# Passage 0 keratinocytes versus day 17 cells in human iPSC-to-keratinocyte differentiation (1 to 394 of 1974)

Human induced pluripotent stem cells were differentiated toward epidermal keratinocytes. Keratinocytes harvested at passage 0 were compared with the intermediate day-17 stage of the same differentiations. The comparison covers the step from an early simple epithelium to cells with a stratified, basal keratinocyte identity.

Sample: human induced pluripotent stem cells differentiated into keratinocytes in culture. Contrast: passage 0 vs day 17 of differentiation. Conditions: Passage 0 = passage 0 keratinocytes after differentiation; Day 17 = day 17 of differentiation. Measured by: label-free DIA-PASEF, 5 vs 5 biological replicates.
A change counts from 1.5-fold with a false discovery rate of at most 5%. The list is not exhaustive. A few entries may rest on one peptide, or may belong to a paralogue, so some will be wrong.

Of 8248 proteins compared, 943 were higher and 1031 lower in “Passage 0” than in “Day 17”.

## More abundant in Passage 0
Gene name	Name	Factor	Consistent replicates	q
KRT13	Keratin, type I cytoskeletal 13	17x	5/5	0.0006
DYNC1I1	Cytoplasmic dynein 1 intermediate chain 1	17x	3/3	8e-05
ZNF483	Zinc finger protein 483	13x	3/3	7e-05
FLYWCH2	FLYWCH family member 2	13x	3/3	0.0005
KRT14	Keratin, type I cytoskeletal 14	12x	5/5	4e-05
SERPINB5	Serpin B5	12x	5/5	0.0004
IFI44L	Interferon-induced protein 44-like	11x	2/2	0.003
LAMA3	Laminin subunit alpha-3	11x	5/5	9e-06
NFIA	Nuclear factor 1 A-type	10x	2/2	0.002
DSG3	Desmoglein-3	9.8x	5/5	7e-05
LAMB3	Laminin subunit beta-3	9.3x	5/5	2e-05
IFIT1	Antiviral innate immune response effector IFIT1	8.9x	5/5	3e-06
MISP	Mitotic interactor and substrate of PLK1	8.5x	5/5	4e-05
OAS2	2'-5'-oligoadenylate synthase 2	8.3x	5/5	3e-06
KRT6B	Keratin, type II cytoskeletal 6B	8.1x	5/5	0.0001
ISG15	Ubiquitin-like protein ISG15	7.1x	5/5	0.0009
MX1	Interferon-induced GTP-binding protein Mx1	6.8x	5/5	1e-05
SAMD9	Sterile alpha motif domain-containing protein 9	6.8x	5/5	1e-05
SOX2	Transcription factor SOX-2	6.7x	3/3	0.001
OAS3	2'-5'-oligoadenylate synthase 3	6.7x	5/5	5e-06
S100A8	Protein S100-A8	6.3x	5/5	0.0009
ITGA6	Integrin alpha-6	6.2x	5/5	1e-05
CSRP2	Cysteine and glycine-rich protein 2	6.1x	5/5	6e-05
CKAP2	Cytoskeleton-associated protein 2	6.1x	2/2	0.02
GJA1	Gap junction alpha-1 protein	5.9x	5/5	5e-05
SMTN	Smoothelin	5.8x	5/5	8e-05
KRT5	Keratin, type II cytoskeletal 5	5.7x	5/5	0.0002
CSPG4	Chondroitin sulfate proteoglycan 4	5.6x	5/5	6e-05
IFIT3	Interferon-induced protein with tetratricopeptide repeats 3	5.6x	5/5	7e-05
BLVRA	Biliverdin reductase A	5.5x	5/5	3e-05
COL17A1	Collagen alpha-1(XVII) chain	5.5x	5/5	3e-06
FOSL2	Fos-related antigen 2	5.4x	4/4	0.003
RPL22L1	Ribosomal protein eL22-like	5.4x	5/5	4e-05
OAS1	2'-5'-oligoadenylate synthase 1	5.3x	5/5	3e-05
SERPINB7	Serpin B7	5.2x	4/4	0.0003
THBD	Thrombomodulin	5.2x	5/5	4e-05
PKP1	Plakophilin-1	5.2x	5/5	0.0005
TNS4	Tensin-4	5.1x	5/5	1e-05
KRT16	Keratin, type I cytoskeletal 16	5.1x	5/5	0.0005
ITGB4	Integrin beta-4	5.1x	5/5	1e-05
LGALS1	Galectin-1	5x	5/5	0.0006
COA5	Cytochrome c oxidase assembly factor 5	4.9x	3/3	0.0005
UBA7	Ubiquitin-like modifier-activating enzyme 7	4.8x	5/5	0.0001
KRT17	Keratin, type I cytoskeletal 17	4.8x	5/5	0.0001
IFI30	Gamma-interferon-inducible lysosomal thiol reductase	4.7x	5/5	0.0002
IFITM3	Interferon-induced transmembrane protein 3	4.6x	5/5	4e-05
CKMT1A	Creatine kinase U-type, mitochondrial	4.6x	5/5	1e-05
PARP10	Protein mono-ADP-ribosyltransferase PARP10	4.6x	5/5	2e-05
GBP1	Guanylate-binding protein 1	4.6x	5/5	1e-05
KRT6A	Keratin, type II cytoskeletal 6A	4.6x	5/5	0.004
PTGS2	Prostaglandin G/H synthase 2	4.6x	5/5	4e-05
LGALS7	Galectin-7	4.5x	2/2	0.003
IGFBP3	Insulin-like growth factor-binding protein 3	4.3x	5/5	0.0003
EEF2K	Eukaryotic elongation factor 2 kinase	4.3x	5/5	2e-05
MGARP	Protein MGARP	4.3x	5/5	0.0004
DUSP14	Dual specificity protein phosphatase 14	4.2x	5/5	1e-05
TENM2	Teneurin-2	4.2x	4/4	0.0004
CAPNS2	Calpain small subunit 2	4.2x	5/5	4e-05
NUDT11	Diphosphoinositol polyphosphate phosphohydrolase 3-beta	4.2x	4/4	0.002
SP110	Sp110 nuclear body protein	4.1x	5/5	2e-05
CD44	CD44 antigen	4.1x	4/4	0.003
OASL	2'-5'-oligoadenylate synthase-like protein	4.1x	4/4	0.001
IFFO2	Intermediate filament family orphan 2	4.1x	3/3	0.001
XAF1	XIAP-associated factor 1	4x	3/3	0.002
PARP12	Protein mono-ADP-ribosyltransferase PARP12	3.9x	5/5	3e-05
B2M	Beta-2-microglobulin	3.9x	5/5	0.0002
JAG2	Protein jagged-2	3.9x	4/4	0.0006
KIAA1191	Putative monooxygenase p33MONOX	3.9x	4/4	0.004
UBE2D2	Ubiquitin-conjugating enzyme E2 D2	3.8x	3/3	0.001
TNC	Tenascin	3.7x	5/5	2e-05
GSDME	Gasdermin-E	3.7x	5/5	2e-05
RMDN2	Regulator of microtubule dynamics protein 2	3.6x	5/5	0.002
AKR1C3	Aldo-keto reductase family 1 member C3	3.6x	2/2	0.02
BET1	BET1 homolog	3.6x	5/5	0.0001
DERPC	Decreased expression in renal and prostate cancer protein	3.6x	5/5	0.0004
PLP2	Proteolipid protein 2	3.6x	5/5	0.0002
AHNAK2	Protein AHNAK2	3.6x	5/5	0.0002
SYNPO2	Synaptopodin-2	3.6x	5/5	0.0003
STAT1	Signal transducer and activator of transcription 1-alpha/beta	3.6x	5/5	1e-05
SAMHD1	Deoxynucleoside triphosphate triphosphohydrolase SAMHD1	3.6x	5/5	4e-05
PCNP	PEST proteolytic signal-containing nuclear protein	3.5x	5/5	0.001
BST2	Bone marrow stromal antigen 2	3.5x	5/5	4e-05
DAPK1	Death-associated protein kinase 1	3.5x	4/4	0.007
RNF135	E3 ubiquitin-protein ligase RNF135	3.5x	2/2	0.03
LAMC2	Laminin subunit gamma-2	3.4x	5/5	5e-05
CD274	Programmed cell death 1 ligand 1	3.4x	4/4	0.001
SOX15	Transcription factor SOX-15	3.4x	5/5	0.0006
SMAP	Small acidic protein	3.4x	5/5	0.003
SULT1E1	Sulfotransferase 1E1	3.4x	2/2	0.03
PSMB9	Proteasome subunit beta type-9	3.4x	5/5	0.0001
OSBPL10	Oxysterol-binding protein-related protein 10	3.4x	5/5	5e-05
GFOD1	Glucose-fructose oxidoreductase domain-containing protein 1	3.3x	2/2	0.007
KRT84	Keratin, type II cuticular Hb4	3.3x	5/5	0.006
CAMK1D	Calcium/calmodulin-dependent protein kinase type 1D	3.3x	3/3	0.005
IFIT5	Interferon-induced protein with tetratricopeptide repeats 5	3.3x	5/5	2e-05
RFTN1	Raftlin	3.3x	5/5	0.0001
CLDN1	Claudin-1	3.3x	2/2	0.006
CRYBG1	Beta/gamma crystallin domain-containing protein 1	3.2x	5/5	0.0002
P4HA2	Prolyl 4-hydroxylase subunit alpha-2	3.2x	5/5	3e-05
FHL2	Four and a half LIM domains protein 2	3.2x	5/5	6e-05
JUN	Transcription factor Jun	3.2x	5/5	0.0008
IRF9	Interferon regulatory factor 9	3.2x	5/5	0.0002
SHFL	Shiftless antiviral inhibitor of ribosomal frameshifting protein	3.2x	5/5	7e-05
HLA-B	HLA class I histocompatibility antigen, B alpha chain	3.2x	5/5	8e-05
MPP1	55 kDa erythrocyte membrane protein	3.2x	3/3	0.006
OLR1	Oxidized low-density lipoprotein receptor 1	3.2x	2/2	0.02
BLM	RecQ-like DNA helicase BLM	3.1x	5/5	0.003
ERAP2	Endoplasmic reticulum aminopeptidase 2	3.1x	5/5	4e-05
RAB7B	Ras-related protein Rab-7b	3.1x	5/5	0.0002
IFI35	Interferon-induced 35 kDa protein	3.1x	5/5	4e-05
COPZ2	Coatomer subunit zeta-2	3.1x	5/5	0.001
ACOT11	Acyl-coenzyme A thioesterase 11	3.1x	5/5	0.0004
PDLIM4	PDZ and LIM domain protein 4	3.1x	5/5	0.0001
GSTM3	Glutathione S-transferase Mu 3	3.1x	5/5	5e-05
UBE2L6	Ubiquitin/ISG15-conjugating enzyme E2 L6	3x	5/5	0.0007
IGFBP5	Insulin-like growth factor-binding protein 5	3x	5/5	0.0003
ZFP36L2	mRNA decay activator protein ZFP36L2	3x	5/5	6e-05
TRIM14	Tripartite motif-containing protein 14	3x	5/5	0.001
KLRG2	Killer cell lectin-like receptor subfamily G member 2	3x	5/5	0.0003
ATF7	Cyclic AMP-dependent transcription factor ATF-7	3x	5/5	0.0007
NT5E	5'-nucleotidase	3x	5/5	0.0007
COL6A3	Collagen alpha-3(VI) chain	3x	5/5	0.01
FGFR2	Fibroblast growth factor receptor 2	2.9x	5/5	9e-05
TEAD2	Transcriptional enhancer factor TEF-4	2.9x	2/2	0.03
ZNF324	Zinc finger protein 324A	2.9x	2/2	0.03
ALDH1L1	Cytosolic 10-formyltetrahydrofolate dehydrogenase	2.9x	4/4	0.0009
PVR	Poliovirus receptor	2.9x	5/5	0.002
IFT70A	Intraflagellar transport protein 70A	2.9x	3/3	0.04

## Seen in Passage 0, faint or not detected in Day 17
Gene	Protein name	Replicates detected
GJB2	Gap junction beta-2 protein	5/5
KRT3	Keratin, type II cytoskeletal 3	5/5
KRT6C	Keratin, type II cytoskeletal 6C	5/5
DAPL1	Death-associated protein-like 1	5/5
CEL	Bile salt-activated lipase	5/5
RDH16	Retinol dehydrogenase 16	5/5
SARM1	NAD(+) hydrolase SARM1	4/5
JUNB	Transcription factor JunB	5/5
COL8A1	Collagen alpha-1(VIII) chain	4/5
CYP2J2	Cytochrome P450 2J2	4/5
PTGER4	Prostaglandin E2 receptor EP4 subtype	5/5
ZKSCAN3	Zinc finger protein with KRAB and SCAN domains 3	4/5
CCDC66	Coiled-coil domain-containing protein 66	4/5
ID1	DNA-binding protein inhibitor ID-1	4/5
SLC38A5	Sodium-coupled neutral amino acid transporter 5	5/5
SLC7A11	Cystine/glutamate transporter	5/5
BEGAIN	Brain-enriched guanylate kinase-associated protein	5/5
SYNC	Syncoilin	5/5
KNL1	Outer kinetochore KNL1 complex subunit KNL1	5/5
ATF2	Cyclic AMP-dependent transcription factor ATF-2	4/5
MLKL	Mixed lineage kinase domain-like protein	4/5
IRX4	Iroquois-class homeodomain protein IRX-4	5/5
SLC2A5	Solute carrier family 2, facilitated glucose transporter member 5	4/5
PDCD1LG2	Programmed cell death 1 ligand 2	5/5
PCSK6	Proprotein convertase subtilisin/kexin type 6	4/5
DUSP7	Dual specificity protein phosphatase 7	5/5
BRCA2	Breast cancer type 2 susceptibility protein	4/5
S100A2	Protein S100-A2	4/5
NUAK1	NUAK family SNF1-like kinase 1	4/5
KLF10	Krueppel-like factor 10	5/5
SNTA1	Alpha-1-syntrophin	5/5
SPRR1B	Cornifin-B	4/5
PSD3	PH and SEC7 domain-containing protein 3	5/5
CEP68	Centrosomal protein of 68 kDa	5/5
KLHL13	Kelch-like protein 13	5/5
PCLAF	PCNA-associated factor	5/5
CDCA7	Cell division cycle-associated protein 7	5/5
ZNF814	Zinc finger protein 814	4/5
PENK	Proenkephalin-A	4/5

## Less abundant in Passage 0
Gene	Protein	Factor	Consistent replicates	q
COL2A1	Collagen alpha-1(II) chain	26x	2/2	0.0007
CA3	Carbonic anhydrase 3	23x	5/5	1e-05
STS	Steryl-sulfatase	18x	5/5	0.0001
PPM1H	Protein phosphatase 1H	16x	3/3	5e-05
PTGIS	Prostacyclin synthase	15x	3/3	9e-05
KRT23	Keratin, type I cytoskeletal 23	14x	5/5	7e-06
IQGAP2	Ras GTPase-activating-like protein IQGAP2	13x	5/5	7e-06
KRT4	Keratin, type II cytoskeletal 4	13x	5/5	3e-06
SERPINB9	Serpin B9	13x	5/5	3e-06
TINAGL1	Tubulointerstitial nephritis antigen-like	12x	5/5	1e-05
KRT18	Keratin, type I cytoskeletal 18	12x	5/5	3e-06
TTC9	Tetratricopeptide repeat protein 9A	12x	4/4	6e-05
MMP9	Matrix metalloproteinase-9	11x	2/2	0.003
MT1H	Metallothionein-1H	11x	5/5	0.0005
RHPN2	Rhophilin-2	11x	5/5	2e-05
VTCN1	V-set domain-containing T-cell activation inhibitor 1	10x	5/5	3e-05
CTSH	Pro-cathepsin H	9.7x	5/5	6e-05
SLC2A3	Solute carrier family 2, facilitated glucose transporter member 3	9.2x	5/5	3e-06
CLDN4	Claudin-4	9x	5/5	8e-05
ANXA9	Annexin A9	8.8x	2/2	0.001
MDK	Midkine	8.7x	5/5	2e-05
ENPP5	Ectonucleotide pyrophosphatase/phosphodiesterase family member 5	8.5x	4/4	0.0003
SH3KBP1	SH3 domain-containing kinase-binding protein 1	8.4x	3/3	0.003
TJP3	Tight junction protein ZO-3	8x	5/5	6e-05
GPRC5A	Retinoic acid-induced protein 3	7.7x	5/5	3e-05
MYO5B	Unconventional myosin-Vb	7.7x	4/4	7e-05
CA5B	Carbonic anhydrase 5B, mitochondrial	7.5x	5/5	8e-05
MAL2	Protein MAL2	7.4x	3/3	0.0001
PLBD1	Phospholipase B-like 1	7.1x	5/5	5e-06
FTH1	Ferritin heavy chain	7.1x	5/5	0.0003
RAB6B	Ras-related protein Rab-6B	7x	2/2	0.002
EPB41L1	Band 4.1-like protein 1	6.8x	5/5	1e-05
ADD2	Beta-adducin	6.7x	2/2	0.002
CYP2S1	Cytochrome P450 2S1	6.6x	5/5	3e-06
ENPEP	Glutamyl aminopeptidase	6.4x	3/3	0.0005
HID1	Protein HID1	6.3x	5/5	1e-05
MYH14	Myosin-14	6x	5/5	8e-05
SERPINB2	Plasminogen activator inhibitor 2	5.8x	5/5	1e-05
ICAM1	Intercellular adhesion molecule 1	5.8x	3/3	0.001
TFPI	Tissue factor pathway inhibitor	5.6x	3/3	0.003
ISYNA1	Inositol-3-phosphate synthase 1	5.5x	5/5	6e-06
ADAMTSL4	ADAMTS-like protein 4	5.5x	5/5	0.0002
LIMCH1	LIM and calponin homology domains-containing protein 1	5.4x	4/4	0.0007
GOLM1	Golgi membrane protein 1	5.3x	5/5	0.0005
APOBEC3B	DNA dC->dU-editing enzyme APOBEC-3B	5.3x	3/3	0.0008
S100A4	Protein S100-A4	5.2x	5/5	0.0006
ACP3	Prostatic acid phosphatase	5.2x	3/3	0.02
CAPS	Calcyphosin	5.2x	4/4	0.0004
MBNL3	Muscleblind-like protein 3	5.2x	4/4	0.0002
CTSO	Cathepsin O	5x	5/5	7e-05
KRT80	Keratin, type II cytoskeletal 80	4.9x	5/5	6e-05
CTSB	Cathepsin B	4.9x	5/5	4e-05
NUP210	Nuclear pore membrane glycoprotein 210	4.8x	5/5	4e-05
ARR3	Arrestin-C	4.8x	5/5	0.003
BRF1	Transcription factor IIIB 90 kDa subunit	4.7x	4/4	0.003
ATP5F1E	ATP synthase F(1) complex subunit epsilon, mitochondrial	4.6x	5/5	0.0005
ARMCX4	Armadillo repeat-containing X-linked protein 4	4.6x	4/4	0.002
PRODH	Proline dehydrogenase 1, mitochondrial	4.6x	3/3	0.0003
BASP1	Brain acid soluble protein 1	4.5x	5/5	0.0009
DPYSL3	Dihydropyrimidinase-related protein 3	4.5x	5/5	0.0001
APOBEC3F	DNA dC->dU-editing enzyme APOBEC-3F	4.5x	5/5	4e-05
PTMS	Parathymosin	4.5x	5/5	0.0002
TSPAN2	Tetraspanin-2	4.5x	4/4	0.001
NECTIN4	Nectin-4	4.4x	5/5	0.0003
STBD1	Starch-binding domain-containing protein 1	4.4x	5/5	1e-05
TMEM63A	Mechanosensitive cation channel TMEM63A	4.4x	5/5	8e-05
CLU	Clusterin	4.4x	5/5	3e-05
CPT1A	Carnitine O-palmitoyltransferase 1, liver isoform	4.4x	5/5	8e-05
ACSS3	Acyl-CoA synthetase short-chain family member 3, mitochondrial	4.4x	5/5	7e-06
NPC2	NPC intracellular cholesterol transporter 2	4.4x	5/5	6e-05
LIN28A	Protein lin-28 homolog A	4.4x	3/3	0.02
KBTBD11	Kelch repeat and BTB domain-containing protein 11	4.3x	3/3	0.002
CLIC3	Chloride intracellular channel protein 3	4.2x	5/5	4e-05
CMTM8	CKLF-like MARVEL transmembrane domain-containing protein 8	4.2x	3/3	0.006
PLXDC2	Plexin domain-containing protein 2	4.2x	5/5	5e-05
NINL	Ninein-like protein	4.2x	4/4	0.03
SORT1	Sortilin	4.1x	5/5	2e-05
APOBEC3G	DNA dC->dU-editing enzyme APOBEC-3G	4.1x	4/4	0.0003
SLC17A5	Sialin	4.1x	5/5	0.0002
CASTOR2	Cytosolic arginine sensor for mTORC1 subunit 2	4x	5/5	1e-05
CPVL	Probable serine carboxypeptidase CPVL	4x	5/5	1e-05
MRPL43	Large ribosomal subunit protein mL43	4x	5/5	0.003
TGM2	Protein-glutamine gamma-glutamyltransferase 2	4x	5/5	0.0002
IKZF2	Zinc finger protein Helios	4x	5/5	0.0001
IGF2	Insulin-like growth factor 2	3.9x	3/3	0.0008
TMT1A	Thiol S-methyltransferase TMT1A	3.9x	5/5	2e-05
AUH	Methylglutaconyl-CoA hydratase, mitochondrial	3.9x	5/5	0.0003
STXBP6	Syntaxin-binding protein 6	3.9x	4/4	0.0008
SLC16A3	Monocarboxylate transporter 4	3.9x	5/5	8e-05
KRT8	Keratin, type II cytoskeletal 8	3.9x	5/5	6e-05
PARD6B	Partitioning defective 6 homolog beta	3.9x	5/5	0.0002
CYP27A1	Sterol 26-hydroxylase, mitochondrial	3.9x	2/2	0.03
DAB2	Disabled homolog 2	3.8x	5/5	5e-05
FTL	Ferritin light chain	3.8x	5/5	0.006
RDH10	Retinol dehydrogenase 10	3.8x	5/5	0.0001
ABCG2	Broad substrate specificity ATP-binding cassette transporter ABCG2	3.8x	4/4	0.001
GATA3	Trans-acting T-cell-specific transcription factor GATA-3	3.7x	5/5	0.001
SLCO2A1	Solute carrier organic anion transporter family member 2A1	3.7x	3/3	0.005
TGOLN2	Trans-Golgi network integral membrane protein 2	3.7x	5/5	0.001
PNMT	Phenylethanolamine N-methyltransferase	3.7x	5/5	0.0001
FUT4	Alpha-(1,3)-fucosyltransferase 4	3.7x	5/5	4e-05
MAN1A1	Mannosyl-oligosaccharide 1,2-alpha-mannosidase IA	3.6x	2/2	0.04
CADM1	Cell adhesion molecule 1	3.6x	5/5	5e-05
TACSTD2	Tumor-associated calcium signal transducer 2	3.6x	5/5	0.0004
TLCD4	TLC domain-containing protein 4	3.6x	3/3	0.003
ARHGAP29	Rho GTPase-activating protein 29	3.6x	5/5	6e-05
SERINC5	Serine incorporator 5	3.6x	2/2	0.03
CRABP1	Cellular retinoic acid-binding protein 1	3.5x	3/3	0.01
RASSF4	Ras association domain-containing protein 4	3.5x	3/3	0.04
RBP1	Retinol-binding protein 1	3.5x	5/5	7e-05
NAALADL2	Inactive N-acetylated-alpha-linked acidic dipeptidase-like protein 2	3.5x	3/3	0.001
FN3K	Fructosamine-3-kinase	3.5x	5/5	2e-05
MME	Neprilysin	3.4x	5/5	0.004
MUC16	Mucin-16	3.4x	5/5	5e-05
ARHGAP28	Rho GTPase-activating protein 28	3.4x	5/5	4e-05
AKR1E2	1,5-anhydro-D-fructose reductase	3.4x	5/5	0.003
CRABP2	Cellular retinoic acid-binding protein 2	3.4x	5/5	0.0004
SLC12A2	Solute carrier family 12 member 2	3.4x	5/5	3e-05
MT1F	Metallothionein-1F	3.4x	5/5	0.006
GYG1	Glycogenin-1	3.3x	5/5	0.0004
RENBP	N-acylglucosamine 2-epimerase	3.3x	2/2	0.01
VLDLR	Very low-density lipoprotein receptor	3.3x	4/4	0.0007
PPFIBP2	Liprin-beta-2	3.3x	2/2	0.04
MUC1	Mucin-1	3.3x	2/2	0.02
BCAT1	Branched-chain-amino-acid aminotransferase, cytosolic	3.2x	5/5	4e-05
VAT1	Synaptic vesicle membrane protein VAT-1 homolog	3.2x	5/5	5e-05
CRISPLD1	Cysteine-rich secretory protein LCCL domain-containing 1	3.2x	5/5	0.002
CLDN23	Claudin-23	3.2x	2/2	0.02

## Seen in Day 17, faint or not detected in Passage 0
Gene name	Description	Replicates detected
PODXL	Podocalyxin	5/5
ATP6V1B1	V-type proton ATPase subunit B, kidney isoform	5/5
STRA6	Receptor for retinol uptake STRA6	5/5
CLIC5	Chloride intracellular channel protein 5	5/5
SLC34A2	Sodium-dependent phosphate transport protein 2B	5/5
SPP1	Osteopontin	5/5
NRCAM	Neuronal cell adhesion molecule	5/5
ACTR3B	Actin-related protein 3B	4/5
TRPC4	Short transient receptor potential channel 4	5/5
TPPP3	Tubulin polymerization-promoting protein family member 3	5/5
ENPP4	Bis(5'-adenosyl)-triphosphatase ENPP4	5/5
NEURL3	E3 ubiquitin-protein ligase NEURL3	5/5
CLDN3	Claudin-3	5/5
NCAM2	Neural cell adhesion molecule 2	5/5
CPZ	Carboxypeptidase Z	5/5
ATP2A3	Sarcoplasmic/endoplasmic reticulum calcium ATPase 3	4/5
SNTB1	Beta-1-syntrophin	5/5
SLC30A2	Proton-coupled zinc antiporter SLC30A2	5/5
MUC4	Mucin-4	5/5
KLK6	Kallikrein-6	5/5
EPB41L4A	Band 4.1-like protein 4A	5/5
SOX9	Transcription factor SOX-9	5/5
RASSF2	Ras association domain-containing protein 2	5/5
GPM6A	Neuronal membrane glycoprotein M6-a	5/5
ELF3	ETS-related transcription factor Elf-3	5/5
SLC16A10	Monocarboxylate transporter 10	5/5
PHYHIPL	Phytanoyl-CoA hydroxylase-interacting protein-like	5/5
BSPRY	B box and SPRY domain-containing protein	5/5
BSCL2	Seipin	5/5
DPYSL5	Dihydropyrimidinase-related protein 5	5/5
CYP24A1	1,25-dihydroxyvitamin D(3) 24-hydroxylase, mitochondrial	5/5
NANOGP1	Putative homeobox protein NANOG2	5/5
RTP4	Receptor-transporting protein 4	5/5
TMEM265	Transmembrane protein 265	5/5
MACC1	Metastasis-associated in colon cancer protein 1	5/5
PLCXD3	PI-PLC X domain-containing protein 3	5/5
PCDH1	Protocadherin-1	5/5
IMPA2	Inositol monophosphatase 2	5/5
KCTD13	BTB/POZ domain-containing adapter for CUL3-mediated RhoA degradation protein 1	5/5
SYT7	Synaptotagmin-7	5/5
SLC27A2	Long-chain fatty acid transport protein 2	5/5
SCNN1A	Epithelial sodium channel subunit alpha	5/5
NFATC2	Nuclear factor of activated T-cells, cytoplasmic 2	5/5
PRR36	Proline-rich protein 36	5/5
ALPL	Alkaline phosphatase, tissue-nonspecific isozyme	5/5
CECR2	Chromatin remodeling regulator CECR2	5/5
ENC1	Ectoderm-neural cortex protein 1	5/5
POLR2L	DNA-directed RNA polymerases I, II, and III subunit RPABC5	5/5
FBP1	Fructose-1,6-bisphosphatase 1	5/5
CKM	Creatine kinase M-type	4/5
SLC37A1	Glucose-6-phosphate exchanger SLC37A1	5/5
DHRS3	Short-chain dehydrogenase/reductase 3	5/5
DYSF	Dysferlin	5/5
APOBEC3D	DNA dC->dU-editing enzyme APOBEC-3D	5/5
VASN	Vasorin	5/5
FIGNL2	Fidgetin-like protein 2	5/5
KCNN4	Intermediate conductance calcium-activated potassium channel protein 4	5/5
MAGIX	PDZ domain-containing protein MAGIX	5/5
UPK1B	Uroplakin-1b	5/5
GCHFR	GTP cyclohydrolase 1 feedback regulatory protein	4/5
NMES1	Normal mucosa of esophagus-specific gene 1 protein	5/5
TGIF1	Homeobox protein TGIF1	4/5
SEMA7A	Semaphorin-7A	5/5
C2CD4C	C2 calcium-dependent domain-containing protein 4C	4/5
TIMP1	Metalloproteinase inhibitor 1	5/5
ATP13A2	Polyamine-transporting ATPase 13A2	5/5
N4BP3	NEDD4-binding protein 3	5/5
LHFPL2	LHFPL tetraspan subfamily member 2 protein	5/5
SH3GL3	Endophilin-A3	5/5
VSTM2L	V-set and transmembrane domain-containing protein 2-like protein	5/5
DPPA4	Developmental pluripotency-associated protein 4	5/5
ANK1	Ankyrin-1	4/5
MYO5C	Unconventional myosin-Vc	4/5
LIPG	Endothelial lipase	4/5
EPHX3	Epoxide hydrolase 3	5/5
ITGA9	Integrin alpha-9	5/5
NTN1	Netrin-1	5/5
RNASE4	Ribonuclease 4	5/5
PLCXD1	PI-PLC X domain-containing protein 1	4/5
FBXO33	F-box only protein 33	5/5
SLIT2	Slit homolog 2 protein	5/5
ARFGEF3	Brefeldin A-inhibited guanine nucleotide-exchange protein 3	5/5
CERS1	Ceramide synthase 1	5/5
METRNL	Meteorin-like protein	4/5
E2F6	Transcription factor E2F6	4/5
NOVA1	RNA-binding protein Nova-1	4/5
MOCS1	Molybdenum cofactor biosynthesis protein 1	5/5
CDO1	Cysteine dioxygenase type 1	4/5
MMP15	Matrix metalloproteinase-15	5/5
CXCL16	C-X-C motif chemokine 16	5/5
CADPS2	Calcium-dependent secretion activator 2	4/5
MT1G	Metallothionein-1G	5/5
TCN2	Transcobalamin-2	5/5
PLPP2	Phospholipid phosphatase 2	5/5
MTMR7	Phosphatidylinositol-3-phosphate phosphatase MTMR7	4/5
NRP2	Neuropilin-2	5/5
COL26A1	Collagen alpha-1(XXVI) chain	4/5
RHOU	Rho-related GTP-binding protein RhoU	5/5
RHPN1	Rhophilin-1	4/5

Basal keratinocyte proteins rise: KRT5, KRT14, KRT6B, desmoglein-3, integrin alpha-6 and the laminin-332 chains LAMA3 and LAMB3. Simple-epithelial and tight-junction proteins such as KRT18, KRT23, CLDN4 and TJP3 fall, and CLDN3, PODXL and SLC34A2 are not detected at passage 0. Interferon-stimulated proteins (ISG15, MX1, OAS2, IFIT1) also rise, and markers more typical of other stratified epithelia (KRT3, KRT13, SOX2) point to a mixed keratinocyte population.